== NCU09794, NAD-binding Rossmann fold oxidoreductase, Neurospora crassa [Q7S5Z9] ==

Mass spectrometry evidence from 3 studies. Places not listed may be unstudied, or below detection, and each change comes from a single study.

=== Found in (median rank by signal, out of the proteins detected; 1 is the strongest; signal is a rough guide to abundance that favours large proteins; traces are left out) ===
- conidia; rank 630 of 3600 (1 study)
- mycelium; rank 770 of 3600 (1 study)
- cultured cells; rank 800 of 3200 (2 studies, 730 to 880)